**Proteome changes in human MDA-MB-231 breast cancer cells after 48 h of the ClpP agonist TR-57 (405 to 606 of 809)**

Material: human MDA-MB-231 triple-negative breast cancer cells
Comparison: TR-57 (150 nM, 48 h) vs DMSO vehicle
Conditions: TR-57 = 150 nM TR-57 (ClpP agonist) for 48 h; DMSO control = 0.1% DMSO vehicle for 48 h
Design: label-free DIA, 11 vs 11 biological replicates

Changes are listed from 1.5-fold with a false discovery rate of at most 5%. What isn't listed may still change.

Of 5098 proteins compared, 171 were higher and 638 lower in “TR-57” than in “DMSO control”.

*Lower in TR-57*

| gene name | protein id | factor | consistent replicates |
| --- | --- | --- | --- |
| MRPL21 | Q7Z2W9 | 2.8x | 11/11 |
| ALDH18A1 | P54886 | 2.8x | 11/11 |
| PPAT | Q06203 | 2.8x | 11/11 |
| SARS2 | Q9NP81 | 2.8x | 11/11 |
| ATP5PD | O75947 | 2.8x | 11/11 |
| NUBPL | Q8TB37 | 2.8x | 11/11 |
| MRPL27 | Q9P0M9 | 2.8x | 9/9 |
| MRPS10 | P82664 | 2.8x | 7/7 |
| NIPSNAP3A | Q9UFN0 | 2.8x | 11/11 |
| COL5A1 | P20908 | 2.8x | 11/11 |
| ADGRF5 | Q8IZF2 | 2.7x | 11/11 |
| UQCRQ | O14949 | 2.7x | 11/11 |
| COX7A2 | P14406 | 2.7x | 11/11 |
| MRPL10 | Q7Z7H8 | 2.7x | 5/5 |
| SEC14L1 | Q92503 | 2.7x | 2/2 |
| APOBEC3F | Q8IUX4 | 2.7x | 11/11 |
| ACADVL | P49748 | 2.7x | 11/11 |
| DBT | P11182 | 2.7x | 10/10 |
| CAT | P04040 | 2.7x | 11/11 |
| ELP2 | Q6IA86 | 2.7x | 11/11 |
| ATP5PO | P48047 | 2.7x | 11/11 |
| MRPL45 | Q9BRJ2 | 2.7x | 11/11 |
| COQ9 | O75208 | 2.7x | 9/9 |
| H1-3 | P16402 | 2.7x | 11/11 |
| NDUFS5 | O43920 | 2.7x | 11/11 |
| OGDH | Q02218 | 2.7x | 11/11 |
| ATP5MF | P56134 | 2.7x | 11/11 |
| P3H2 | Q8IVL5 | 2.7x | 11/11 |
| ISOC2 | Q96AB3 | 2.7x | 3/3 |
| TFB1M | Q8WVM0 | 2.7x | 11/11 |
| HLA-E | P13747 | 2.7x | 8/8 |
| SSBP1 | Q04837 | 2.7x | 11/11 |
| SHMT2 | P34897 | 2.7x | 11/11 |
| MRPL40 | Q9NQ50 | 2.7x | 11/11 |
| COX15 | Q7KZN9 | 2.7x | 11/11 |
| APOBEC3C | Q9NRW3 | 2.7x | 11/11 |
| ATP5F1C | P36542 | 2.7x | 11/11 |
| ATP5PB | P24539 | 2.7x | 11/11 |
| F2R | P25116 | 2.7x | 11/11 |
| UQCRC1 | P31930 | 2.6x | 11/11 |
| UQCRB | P14927 | 2.6x | 11/11 |
| ATP5F1E/ATP5F1EP2 | P56381 | 2.6x | 11/11 |
| MIPEP | Q99797 | 2.6x | 10/10 |
| FAT1 | Q14517 | 2.6x | 11/11 |
| NECTIN1 | Q15223 | 2.6x | 6/7 |
| CADM3 | Q8N126 | 2.6x | 2/2 |
| COX4I1 | P13073 | 2.6x | 11/11 |
| MRPS31 | Q92665 | 2.6x | 3/3 |
| C1orf198 | Q9H425 | 2.6x | 2/2 |
| HPSE | Q9Y251 | 2.6x | 4/4 |
| NDUFS8 | O00217 | 2.6x | 11/11 |
| COX5A | P20674 | 2.6x | 11/11 |
| MRPL20 | Q9BYC9 | 2.6x | 10/10 |
| GCSH | P23434 | 2.6x | 11/11 |
| PEG10 | Q86TG7 | 2.6x | 11/11 |
| SREBF1 | P36956 | 2.6x | 11/11 |
| MRPL22 | Q9NWU5 | 2.5x | 11/11 |
| SURF1 | Q15526 | 2.5x | 8/8 |
| RCC1L | Q96I51 | 2.5x | 7/7 |
| DAB2 | P98082 | 2.5x | 11/11 |
| NDUFB7 | P17568 | 2.5x | 11/11 |
| NADK2 | Q4G0N4 | 2.5x | 11/11 |
| ZNF428 | Q96B54 | 2.5x | 11/11 |
| COX11 | Q9Y6N1 | 2.5x | 7/7 |
| PCCA | P05165 | 2.5x | 11/11 |
| ATP5F1A | P25705 | 2.5x | 11/11 |
| FDFT1 | P37268 | 2.5x | 11/11 |
| NEU1 | Q99519 | 2.5x | 11/11 |
| NDUFB4 | O95168 | 2.5x | 11/11 |
| MRPL43 | Q8N983 | 2.5x | 11/11 |
| ATP5MK | Q96IX5 | 2.5x | 11/11 |
| ECI1 | P42126 | 2.5x | 11/11 |
| TRAF3IP2 | O43734 | 2.5x | 8/8 |
| MRPL54 | Q6P161 | 2.5x | 3/3 |
| ETFB | P38117 | 2.5x | 11/11 |
| MACROD1 | Q9BQ69 | 2.5x | 8/8 |
| MRPS30 | Q9NP92 | 2.5x | 11/11 |
| GOT2 | P00505 | 2.5x | 11/11 |
| MRPL3 | P09001 | 2.5x | 11/11 |
| PLA2G15 | Q8NCC3 | 2.4x | 10/10 |
| HSPE1 | P61604 | 2.4x | 11/11 |
| YARS2 | Q9Y2Z4 | 2.4x | 11/11 |
| MT-ATP6 | P00846 | 2.4x | 11/11 |
| SORT1 | Q99523 | 2.4x | 11/11 |
| HSD17B10 | Q99714 | 2.4x | 11/11 |
| MAK16 | Q9BXY0 | 2.4x | 11/11 |
| GATD3 | P0DPI2 | 2.4x | 11/11 |
| GLS | O94925 | 2.4x | 11/11 |
| LRPAP1 | P30533 | 2.4x | 11/11 |
| IGFBP4 | P22692 | 2.4x | 11/11 |
| MDH2 | P40926 | 2.4x | 11/11 |
| COX17 | Q14061 | 2.4x | 9/9 |
| MRPL39 | Q9NYK5 | 2.4x | 11/11 |
| YME1L1 | Q96TA2 | 2.4x | 11/11 |
| MCU | Q8NE86 | 2.4x | 11/11 |
| FAR1 | Q8WVX9 | 2.4x | 11/11 |
| COX5B | P10606 | 2.4x | 11/11 |
| ABCB7 | O75027 | 2.4x | 11/11 |
| HADH | Q16836 | 2.4x | 11/11 |
| H1-2 | P16403 | 2.3x | 11/11 |
| NARS2 | Q96I59 | 2.3x | 11/11 |
| RARS2 | Q5T160 | 2.3x | 5/5 |
| ELP3 | Q9H9T3 | 2.3x | 11/11 |
| BDH2 | Q9BUT1 | 2.3x | 9/9 |
| SPRYD4 | Q8WW59 | 2.3x | 11/11 |
| FADS1 | O60427 | 2.3x | 2/2 |
| TGFB2 | P61812 | 2.3x | 4/4 |
| TCAF1 | Q9Y4C2 | 2.3x | 11/11 |
| SORL1 | Q92673 | 2.3x | 10/10 |
| EARS2 | Q5JPH6 | 2.3x | 11/11 |
| NFS1 | Q9Y697 | 2.3x | 11/11 |
| ACOT1 | Q86TX2 | 2.3x | 2/2 |
| ATP5MG | O75964 | 2.3x | 11/11 |
| ADAM12 | O43184 | 2.3x | 5/5 |
| ALDH1B1 | P30837 | 2.3x | 9/10 |
| CPOX | P36551 | 2.3x | 11/11 |
| ABHD10 | Q9NUJ1 | 2.3x | 11/11 |
| STOML2 | Q9UJZ1 | 2.3x | 11/11 |
| MT2A | P02795 | 2.3x | 11/11 |
| CASTOR2 | A6NHX0 | 2.2x | 8/8 |
| MRPL55 | Q7Z7F7 | 2.2x | 7/7 |
| GAS6 | Q14393 | 2.2x | 2/2 |
| DLAT | P10515 | 2.2x | 11/11 |
| LOXL2 | Q9Y4K0 | 2.2x | 11/11 |
| FBXO3 | Q9UK99 | 2.2x | 8/8 |
| CDK4 | P11802 | 2.2x | 11/11 |
| POLG | P54098 | 2.2x | 11/11 |
| TSR3 | Q9UJK0 | 2.2x | 11/11 |
| P4HA2 | O15460 | 2.2x | 11/11 |
| TXNRD2 | Q9NNW7 | 2.2x | 11/11 |
| ATPAF1 | Q5TC12 | 2.2x | 10/10 |
| ATP5MJ | P56378 | 2.2x | 11/11 |
| HSPG2 | P98160 | 2.2x | 11/11 |
| IFITM1 | P13164 | 2.2x | 11/11 |
| ATP5F1B | P06576 | 2.2x | 11/11 |
| POLD1 | P28340 | 2.2x | 11/11 |
| NDUFB5 | O43674 | 2.2x | 11/11 |
| VSNL1 | P62760 | 2.2x | 9/9 |
| MAGED1 | Q9Y5V3 | 2.2x | 11/11 |
| CS | O75390 | 2.2x | 11/11 |
| MTPAP | Q9NVV4 | 2.2x | 11/11 |
| TRMT10C | Q7L0Y3 | 2.2x | 11/11 |
| MIEF1 | L0R8F8 | 2.2x | 8/8 |
| C1QBP | Q07021 | 2.1x | 11/11 |
| GBP2 | P32456 | 2.1x | 3/3 |
| NEK7 | Q8TDX7 | 2.1x | 11/11 |
| BPTF | Q12830 | 2.1x | 11/11 |
| S100A4 | P26447 | 2.1x | 11/11 |
| TMEM65 | Q6PI78 | 2.1x | 4/4 |
| DCAF6 | Q58WW2 | 2.1x | 8/8 |
| MT-ND4 | P03905 | 2.1x | 11/11 |
| POLDIP2 | Q9Y2S7 | 2.1x | 11/11 |
| BST2 | Q10589 | 2.1x | 11/11 |
| ATF2 | P15336 | 2.1x | 5/5 |
| CLPP | Q16740 | 2.1x | 11/11 |
| P3H4 | Q92791 | 2.1x | 11/11 |
| NDUFB3 | O43676 | 2.1x | 11/11 |
| SLIRP | Q9GZT3 | 2.1x | 11/11 |
| CARS2 | Q9HA77 | 2.1x | 11/11 |
| NDUFB10 | O96000 | 2.1x | 11/11 |
| PLOD2 | O00469 | 2x | 11/11 |
| PHF2 | O75151 | 2x | 10/11 |
| SSBP2 | P81877 | 2x | 10/10 |
| BCKDK | O14874 | 2x | 9/9 |
| SDF4 | Q9BRK5 | 2x | 11/11 |
| FAM120B | Q96EK7 | 2x | 10/10 |
| HLTF | Q14527 | 2x | 8/8 |
| STEAP3 | Q658P3 | 2x | 11/11 |
| SCO2 | O43819 | 2x | 11/11 |
| TIMM44 | O43615 | 2x | 11/11 |
| S100A2 | P29034 | 2x | 10/11 |
| ATAD3B | Q5T9A4 | 2x | 8/8 |
| LAMA5 | O15230 | 2x | 11/11 |
| PRDX3 | P30048 | 2x | 11/11 |
| MLF2 | Q15773 | 2x | 11/11 |
| GALNT5 | Q7Z7M9 | 2x | 11/11 |
| OLFML2A | Q68BL7 | 2x | 7/7 |
| DARS2 | Q6PI48 | 2x | 11/11 |
| OAT | P04181 | 2x | 11/11 |
| DLST | P36957 | 2x | 11/11 |
| MCCC1 | Q96RQ3 | 2x | 7/7 |
| MICU1 | Q9BPX6 | 2x | 11/11 |
| ZMYM3 | Q14202 | 2x | 11/11 |
| POLD2 | P49005 | 2x | 11/11 |
| MT1X | P80297 | 2x | 11/11 |
| ATAD3A | Q9NVI7 | 2x | 11/11 |
| SDHD | O14521 | 2x | 8/8 |
| MTHFD2 | P13995 | 2x | 11/11 |
| GALNT1 | Q10472 | 2x | 11/11 |
| P4HA1 | P13674 | 2x | 11/11 |
| CRIPT | Q9P021 | 1.9x | 10/11 |
| RBPMS | Q93062 | 1.9x | 11/11 |
| LACTB | P83111 | 1.9x | 11/11 |
| ACADS | P16219 | 1.9x | 4/4 |
| EXT2 | Q93063 | 1.9x | 8/8 |
| ATRN | O75882 | 1.9x | 3/3 |
| ACOT13 | Q9NPJ3 | 1.9x | 11/11 |
| LRPPRC | P42704 | 1.9x | 11/11 |
| IDI1 | Q13907 | 1.9x | 11/11 |
| CHURC1 | Q8WUH1 | 1.9x | 6/6 |
| GNL2 | Q13823 | 1.9x | 11/11 |
| ALDH7A1 | P49419 | 1.9x | 11/11 |